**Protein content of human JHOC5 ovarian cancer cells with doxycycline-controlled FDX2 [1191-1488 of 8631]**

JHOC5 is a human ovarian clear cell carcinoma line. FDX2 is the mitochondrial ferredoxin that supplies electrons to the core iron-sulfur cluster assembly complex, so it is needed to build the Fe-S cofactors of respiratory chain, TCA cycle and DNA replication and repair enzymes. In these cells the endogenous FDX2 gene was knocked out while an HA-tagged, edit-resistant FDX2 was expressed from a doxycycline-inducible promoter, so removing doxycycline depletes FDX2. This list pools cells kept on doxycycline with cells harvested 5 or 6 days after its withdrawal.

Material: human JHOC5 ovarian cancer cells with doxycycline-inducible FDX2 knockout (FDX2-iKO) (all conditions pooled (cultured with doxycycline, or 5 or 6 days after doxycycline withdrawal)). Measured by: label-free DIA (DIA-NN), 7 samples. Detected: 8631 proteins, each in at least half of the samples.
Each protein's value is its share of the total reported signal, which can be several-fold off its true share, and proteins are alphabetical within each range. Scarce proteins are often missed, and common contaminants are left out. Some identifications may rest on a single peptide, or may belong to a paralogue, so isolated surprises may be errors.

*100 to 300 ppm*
ABHD10; ACOT2; ADPRS; AP2M1; APP; ARPC3; ASAH1; ATAD3B; ATL3; ATP6V1H; ATXN2L; BAG6.
BCAR3; BCLAF1; BOLA2; C1orf198; CAST; CBX1; CD55; CDCP1; CERS2; CHORDC1; CNN2; CNP.
CNPY2; COLGALT1; CRTAP; CSDE1; CSNK2A2; CTNNA1; CUTC; CYB5R1; CYFIP1; DARS2; DDT; DDX39A.
DDX42; DENR; DHX8; DLAT; DNM1L; DTYMK; DUT; EDC4; EEA1; EHD4; EIF4E; ELOB.
ERAP1; ERBIN; FAF1; FAM136A; FDXR; FEN1; FIGNL1; FLOT1; FLOT2; GARS1; GBA1; GBF1.
GCDH; GDI1; GEMIN5; GRHPR; HARS2; HEBP1; HMGB2; HMGCS1; HSPG2; IKBIP; INF2; JAGN1.
KIF5B; KPNA4; KPNA6; L3MBTL2; LAMB3; LAMTOR3; LIG1; LONP1; LSM4; LUC7L2; MAGEA4; MAT2B.
MBOAT7; MCFD2; MLEC; MOGS; MPZL1; MRPL38; MRPL44; MRPL47; MRPS22; MRPS28; MRPS7; MSH2.
MTCH2; MTHFD2; MTREX; NAMPT; NCOA5; NCSTN; NDUFA10; NDUFV2; NFU1; NOL7; NSF; NUP214.
NUP98; OGDH; ORC3; OS9; OSBPL9; PCBD1; PCYOX1; PDCD6; PDXK; PFDN1; PFDN6; PMPCB.
PPM1G; PSMD6; QKI; QRSL1; RAB2A; RAB32; RANBP2; RAVER1; RBCK1; RBM10; RBM34; RBM39.
RFC5; RMDN1; RNH1; RPL32; RPL7L1; RPS15; RRAS; RRM2; RRP15; SAE1; SCARB2; SEPTIN10.
SLC16A3; SLC30A7; SLC35B2; SLC4A7; SNTB2; SNX12; SNX2; SNX9; SPART; SPPL2B; SRP54; SRP68.
SRP72; STAU1; STOML2; SUCLG1; SUCLG2; SUPT5H; TACO1; TCOF1; TES; TIMM13; TIMM44; TLCD4.
TM9SF2; TMEM123; TOP2A; TPD52; TPR; TSNAX; TWF2; TXLNA; UCHL5; UQCR10; UROD; USP5.
UTP25; VLDLR; VRK1; VTA1; YAP1; ZNF326; ZNF579.

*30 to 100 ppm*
ABCE1; ACSL1; ACTL6A; AIFM2; APOO; ARPC5L; ATP13A1; ATP5PF; ATP6AP1; CAPN1; CARS1; CD2AP; CDC73; CDK1; CEBPZ; CHCHD2; CLPTM1; CTNND1; CUL2; DNAJA2; DPP3; DRAP1; DSP; ECE1; EDF1.
EIF2AK2; EIF5; EPS8L2; FHIP2A; FKBP10; GNS; GPS1; GTF2I; HCFC1; HEATR1; HEATR5B; HGD; IBA57; IDE; IDI1; KLC1; LAP3; LIMS1; LIPA; MAIP1; MAVS; MIA3; MME; MRPL13; MRPL21.
MRPL22; MRPL34; MRPL43; MRPS10; MRPS23; MRRF; MTX2; NAT10; NDRG3; NDUFA8; NDUFAF2; NEDD8; NLN; NPLOC4; NPTN; NT5DC1; NUCB2; OTUB1; PACSIN2; PDP1; PDS5B; PIP4K2A; PLAA; POLDIP2; PPP1R18.
PRKRA; PRPSAP2; PTGES2; RAB34; RAP2C; RPL29; RPS6KA1; RSL24D1; RTKN; SAMM50; SART3; SBDS; SCAMP3; SEC11A; SEC23IP; SERINC1; SLC12A2; SLC25A12; SNW1; SPINT2; THEM6; TIMM23; TMEM106B; TNKS1BP1; TOP2B.
TRA2A; TRIR; TSR1; TXN2; UBA2; UBE2A; UBQLN4; UPF1; UTP14A; YME1L1; ZFR.